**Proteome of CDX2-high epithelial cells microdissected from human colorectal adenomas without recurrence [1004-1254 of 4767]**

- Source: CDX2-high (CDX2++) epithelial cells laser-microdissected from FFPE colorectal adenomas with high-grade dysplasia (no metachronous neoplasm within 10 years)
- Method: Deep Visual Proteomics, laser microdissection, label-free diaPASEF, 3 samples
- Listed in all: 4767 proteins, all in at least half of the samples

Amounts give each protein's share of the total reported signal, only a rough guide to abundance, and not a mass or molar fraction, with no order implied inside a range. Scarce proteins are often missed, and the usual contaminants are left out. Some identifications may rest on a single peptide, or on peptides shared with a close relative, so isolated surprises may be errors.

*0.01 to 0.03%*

| Gene name | Protein |
| --- | --- |
| ABCE1 | ATP-binding cassette sub-family E member 1 |
| ABHD14B | Putative protein-lysine deacylase ABHD14B |
| ACBD5 | Acyl-CoA-binding domain-containing protein 5 |
| ACIN1 | Apoptotic chromatin condensation inducer 1 |
| ACOT13 | Acyl-coenzyme A thioesterase 13 |
| ACOX1 | Peroxisomal acyl-coenzyme A oxidase 1 |
| ACTA1 | Actin, alpha skeletal muscle |
| ACTG1 | Actin gamma 1 |
| ADD1 | Alpha-adducin |
| ADRM1 | Proteasomal ubiquitin receptor ADRM1 |
| ADSS2 | Adenylosuccinate synthetase isozyme 2 |
| AFDN | Afadin |
| AHSA1 | Activator of 90 kDa heat shock protein ATPase homolog 1 |
| AIFM1 | Apoptosis-inducing factor 1, mitochondrial |
| AKR7A2 | Aflatoxin B1 aldehyde reductase member 2 |
| ALDH1A1 | Aldehyde dehydrogenase 1A1 |
| ALDH3A2 | Aldehyde dehydrogenase family 3 member A2 |
| AP2A1 | AP-2 complex subunit alpha-1 |
| ARF6 | ADP-ribosylation factor 6 |
| ARL6IP5 | PRA1 family protein 3 |
| ARL8B | ADP-ribosylation factor-like protein 8B |
| ASRGL1 | Isoaspartyl peptidase/L-asparaginase |
| ATXN2L | Ataxin-2-like protein |
| BAG6 | Large proline-rich protein BAG6 |
| BAX | Apoptosis regulator BAX |
| BCKDHA | 2-oxoisovalerate dehydrogenase subunit alpha, mitochondrial |
| BOD1L1 | Biorientation of chromosomes in cell division protein 1-like 1 |
| BROX | BRO1 domain-containing protein BROX |
| CA1 | Carbonic anhydrase |
| CALU | Calumenin |
| CARHSP1 | Calcium-regulated heat-stable protein 1 |
| CASP1 | Caspase-1 |
| CBX3 | Chromobox protein homolog 3 |
| CCDC88C | Protein Daple |
| CEP250 | Centrosome-associated protein CEP250 |
| CES2 | Cocaine esterase |
| CHCHD2 | Coiled-coil-helix-coiled-coil-helix domain-containing protein 2 |
| CHD4 | Chromodomain-helicase-DNA-binding protein 4 |
| CHMP3 | Charged multivesicular body protein 3 |
| CHMP4B | Charged multivesicular body protein 4b |
| CHMP4C | Charged multivesicular body protein 4c |
| CISD2 | CDGSH iron-sulfur domain-containing protein 2 |
| COL1A1 | Collagen alpha-1(I) chain |
| COL6A2 | Collagen alpha-2(VI) chain |
| COL6A3 | Collagen alpha-3(VI) chain |
| COQ8A | Atypical kinase COQ8A, mitochondrial |
| CORO1C | Coronin-1C |
| COX20 | Cytochrome c oxidase assembly protein COX20, mitochondrial |
| CPNE1 | Copine-1 |
| CRYBG1 | Beta/gamma crystallin domain-containing protein 1 |
| CRYL1 | Lambda-crystallin homolog |
| CTBP2 | C-terminal-binding protein 2 |
| CTSB | Cathepsin B |
| CTSS | Cathepsin S |
| DAZAP1 | DAZ-associated protein 1 |
| DBNL | Drebrin-like protein |
| DCTPP1 | dCTP pyrophosphatase 1 |
| DDX42 | ATP-dependent RNA helicase DDX42 |
| DDX46 | Probable ATP-dependent RNA helicase DDX46 |
| DDX47 | Probable ATP-dependent RNA helicase DDX47 |
| DNAJB11 | DnaJ homolog subfamily B member 11 |
| DPEP1 | Dipeptidase 1 |
| DUOX2 | Dual oxidase 2 |
| DYNLRB1 | Dynein light chain roadblock-type 1 |
| EDF1 | Endothelial differentiation-related factor 1 |
| EHD4 | EH domain-containing protein 4 |
| EIF2S2 | Eukaryotic translation initiation factor 2 subunit 2 |
| EIF3I | Eukaryotic translation initiation factor 3 subunit I |
| EIF3L | Eukaryotic translation initiation factor 3 subunit L |
| EIF3M | Eukaryotic translation initiation factor 3 subunit M |
| EIF5 | Eukaryotic translation initiation factor 5 |
| EMC1 | ER membrane protein complex subunit 1 |
| EPHB2 | Ephrin type-B receptor 2 |
| ERGIC1 | Endoplasmic reticulum-Golgi intermediate compartment protein 1 |
| ERH | Enhancer of rudimentary homolog |
| ESD | S-formylglutathione hydrolase |
| EXOSC4 | Exosome complex component RRP41 |
| FDXR | NADPH:adrenodoxin oxidoreductase, mitochondrial |
| FGA | Fibrinogen alpha chain |
| FKBP4 | Peptidyl-prolyl cis-trans isomerase FKBP4 |
| FKBP9 | Peptidyl-prolyl cis-trans isomerase FKBP9 |
| FLOT1 | Flotillin-1 |
| G3BP1 | Ras GTPase-activating protein-binding protein 1 |
| G6PD | Glucose-6-phosphate 1-dehydrogenase |
| GLG1 | Golgi apparatus protein 1 |
| GLRX3 | Glutaredoxin-3 |
| GNA11 | Guanine nucleotide-binding protein subunit alpha-11 |
| GNL3 | Guanine nucleotide-binding protein-like 3 |
| GRB2 | Growth factor receptor-bound protein 2 |
| GTF2F1 | General transcription factor IIF subunit 1 |
| H1-2 | Histone H1.2 |
| HBD | Hemoglobin subunit delta |
| HCFC1 | Host cell factor 1 |
| HEATR1 | HEAT repeat-containing protein 1 |
| HEBP1 | Heme-binding protein 1 |
| HELZ | Probable helicase with zinc finger domain |
| HIGD1A | HIG1 domain family member 1A, mitochondrial |
| HLA-DRB1 | HLA class II histocompatibility antigen, DRB1 beta chain |
| HNRNPCL3 | Heterogeneous nuclear ribonucleoprotein C-like 3 |
| HNRNPUL2 | Heterogeneous nuclear ribonucleoprotein U-like protein 2 |
| HP1BP3 | Heterochromatin protein 1-binding protein 3 |
| HSD17B8 | (3R)-3-hydroxyacyl-CoA dehydrogenase |
| HSPA4 | Heat shock 70 kDa protein 4 |
| IGF2BP2 | Insulin-like growth factor 2 mRNA-binding protein 2 |
| IMPA1 | Inositol monophosphatase 1 |
| IMPDH2 | Inosine-5'-monophosphate dehydrogenase 2 |
| INF2 | Inverted formin-2 |
| IPO7 | Importin-7 |
| IQGAP2 | Ras GTPase-activating-like protein IQGAP2 |
| IST1 | IST1 homolog |
| KCTD20 | BTB/POZ domain-containing protein KCTD20 |
| KIF5B | Kinesin-1 heavy chain |
| KTN1 | Kinectin |
| LANCL1 | Glutathione S-transferase LANCL1 |
| LARS1 | Leucine--tRNA ligase, cytoplasmic |
| LETM1 | Mitochondrial proton/calcium exchanger protein |
| LNPK | Endoplasmic reticulum junction formation protein lunapark |
| LTBP1 | Latent-transforming growth factor beta-binding protein 1 |
| MAGOHB | Mago homolog B, exon junction complex subunit |
| MAPK3 | Mitogen-activated protein kinase 3 |
| MAPKBP1 | Mitogen-activated protein kinase-binding protein 1 |
| MARS1 | Methionine--tRNA ligase, cytoplasmic |
| MATR3 | Matrin-3 |
| MCCC2 | Methylcrotonoyl-CoA carboxylase beta chain, mitochondrial |
| METTL3 | N(6)-adenosine-methyltransferase catalytic subunit METTL3 |
| MIER1 | Mesoderm induction early response protein 1 |
| MISP | Mitotic interactor and substrate of PLK1 |
| MRPL19 | Large ribosomal subunit protein bL19m |
| MRPS10 | Small ribosomal subunit protein uS10m |
| MRPS22 | Mitochondrial ribosomal protein S22 |
| MRPS23 | Small ribosomal subunit protein mS23 |
| MRPS27 | Small ribosomal subunit protein mS27 |
| MYG1 | MYG1 exonuclease |
| NAPA | Alpha-soluble NSF attachment protein |
| NARS1 | Asparagine--tRNA ligase, cytoplasmic |
| NAT10 | RNA cytidine acetyltransferase |
| NCEH1 | Neutral cholesterol ester hydrolase 1 |
| NCLN | BOS complex subunit NCLN |
| NDUFA10 | NADH dehydrogenase [ubiquinone] 1 alpha subcomplex subunit 10, mitochondrial |
| NDUFA9 | NADH dehydrogenase [ubiquinone] 1 alpha subcomplex subunit 9, mitochondrial |
| NDUFB10 | NADH dehydrogenase [ubiquinone] 1 beta subcomplex subunit 10 |
| NDUFS2 | NADH dehydrogenase [ubiquinone] iron-sulfur protein 2, mitochondrial |
| NDUFS3 | NADH dehydrogenase [ubiquinone] iron-sulfur protein 3, mitochondrial |
| NDUFV2 | NADH dehydrogenase [ubiquinone] flavoprotein 2, mitochondrial |
| NEDD8-MDP1 | Magnesium-dependent phosphatase 1 |
| NENF | Neudesin |
| NME2P1 | Putative nucleoside diphosphate kinase |
| NNT | NAD(P) transhydrogenase, mitochondrial |
| NPM3 | Nucleoplasmin-3 |
| NSUN2 | RNA cytosine C(5)-methyltransferase NSUN2 |
| NUDT5 | ADP-sugar pyrophosphatase |
| OCIAD1 | OCIA domain-containing protein 1 |
| OLA1 | Obg-like ATPase 1 |
| ORM1 | Alpha-1-acid glycoprotein 1 |
| PACSIN2 | Protein kinase C and casein kinase substrate in neurons protein 2 |
| PAFAH1B2 | Platelet-activating factor acetylhydrolase IB subunit alpha2 |
| PAK1 | Serine/threonine-protein kinase PAK 1 |
| PCCA | Propionyl-CoA carboxylase alpha chain, mitochondrial |
| PCYT1A | choline-phosphate cytidylyltransferase |
| PDCD11 | Protein RRP5 homolog |
| PDCD5 | Programmed cell death protein 5 |
| PES1 | Pescadillo homolog |
| PIKFYVE | 1-phosphatidylinositol 3-phosphate 5-kinase |
| PLGRKT | Plasminogen receptor (KT) |
| PLIN3 | Perilipin 3 |
| PLXNB2 | Plexin-B2 |
| PMPCA | Mitochondrial-processing peptidase subunit alpha |
| PNPT1 | Polyribonucleotide nucleotidyltransferase 1, mitochondrial |
| POR | NADPH--hemoprotein reductase |
| PPP1CA | Serine/threonine-protein phosphatase PP1-alpha catalytic subunit |
| PPP1R7 | Protein phosphatase 1 regulatory subunit 7 |
| PPP3CA | Protein phosphatase 3 catalytic subunit alpha |
| PRKAA1 | 5'-AMP-activated protein kinase catalytic subunit alpha-1 |
| PRPF19 | Pre-mRNA-processing factor 19 |
| PRPF4 | U4/U6 small nuclear ribonucleoprotein Prp4 |
| PRPF8 | Pre-mRNA-processing-splicing factor 8 |
| PSMB9 | Proteasome subunit beta |
| PSMD12 | 26S proteasome non-ATPase regulatory subunit 12 |
| PSMD3 | 26S proteasome non-ATPase regulatory subunit 3 |
| RAB18 | Ras-related protein Rab-18 |
| RAB5A | Ras-related protein Rab-5A |
| RALA | Ras-related protein Ral-A |
| RALB | Ras-related protein Ral-B |
| RANBP1 | Ran-specific GTPase-activating protein |
| RBM10 | RNA-binding protein 10 |
| RBM12 | RNA-binding protein 12 |
| RPL17 | Large ribosomal subunit protein uL22 |
| RPS24 | Small ribosomal subunit protein eS24 |
| RRP12 | RRP12-like protein |
| RRP9 | U3 small nucleolar RNA-interacting protein 2 |
| RSL1D1 | Ribosomal L1 domain-containing protein 1 |
| SAMM50 | Sorting and assembly machinery component 50 homolog |
| SART3 | Spliceosome associated factor 3, U4/U6 recycling protein |
| SCAPER | S phase cyclin A-associated protein in the endoplasmic reticulum |
| SEC31A | Protein transport protein Sec31A |
| SELENOF |  |
| SEPTIN11 | Septin-11 |
| SEPTIN7 | Septin |
| SERPINA3 | Serpin family A member 3 |
| SLC1A5 | Neutral amino acid transporter B(0) |
| SLC20A2 | Sodium-dependent phosphate transporter 2 |
| SLC23A2 | Solute carrier family 23 member 2 |
| SLC25A1 | Tricarboxylate transport protein, mitochondrial |
| SMARCA5 | SWI/SNF-related matrix-associated actin-dependent regulator of chromatin subfamily A member 5 |
| SMARCC2 | SWI/SNF complex subunit SMARCC2 |
| SMC1A | Structural maintenance of chromosomes protein |
| SNRNP200 | U5 small nuclear ribonucleoprotein 200 kDa helicase |
| SNRPGP15 | Putative small nuclear ribonucleoprotein G-like protein 15 |
| SNTB1 | Beta-1-syntrophin |
| SNX12 | Sorting nexin-12 |
| SNX2 | Sorting nexin-2 |
| SNX3 | Sorting nexin-3 |
| SOD3 | Extracellular superoxide dismutase [Cu-Zn] |
| SPG11 | Spatacsin |
| SPR | Sepiapterin reductase |
| SRP14 | Signal recognition particle 14 kDa protein |
| ST13 | Hsc70-interacting protein |
| TARDBP | TAR DNA-binding protein 43 |
| TAX1BP3 | Tax1-binding protein 3 |
| TBRG4 | FAST kinase domain-containing protein 4 |
| TCERG1 | Transcription elongation regulator 1 |
| TECR | Very-long-chain enoyl-CoA reductase |
| TJP2 | Tight junction protein 2 |
| TLN1 | Talin-1 |
| TM9SF2 | Transmembrane 9 superfamily member 2 |
| TMEM97 | Sigma intracellular receptor 2 |
| TMT1B | Thiol S-methyltransferase TMT1B |
| TOMM20 | Mitochondrial import receptor subunit TOM20 homolog |
| TOMM22 | Mitochondrial import receptor subunit TOM22 homolog |
| TRA2A | Transformer-2 protein homolog alpha |
| TRIT1 | tRNA dimethylallyltransferase |
| TTLL12 | Tubulin--tyrosine ligase-like protein 12 |
| TUBB8 | Tubulin beta-8 chain |
| TWF1 | Twinfilin-1 |
| TXNRD1 | Thioredoxin reductase 1, cytoplasmic |
| UAP1 | UDP-N-acetylhexosamine pyrophosphorylase |
| UBE2D3 | Ubiquitin-conjugating enzyme E2 D3 |
| UBE2I | SUMO-conjugating enzyme UBC9 |
| UBE2K | Ubiquitin-conjugating enzyme E2 K |
| UBQLN1 | Ubiquilin-1 |
| UBXN1 | UBX domain-containing protein 1 |
| UGGT1 | UDP-glucose:glycoprotein glucosyltransferase 1 |
| UNC13B | Unc-13 homolog B |
| UQCRB | Cytochrome b-c1 complex subunit 7 |
| VPS36 | Vacuolar protein-sorting-associated protein 36 |
| VWA5A | von Willebrand factor A domain-containing protein 5A |
| WDR3 | WD repeat-containing protein 3 |
| WDR77 | Methylosome protein WDR77 |
| XRN2 | 5'-3' exoribonuclease 2 |
| YES1 | Tyrosine-protein kinase |
| ZC3H15 | Zinc finger CCCH domain-containing protein 15 |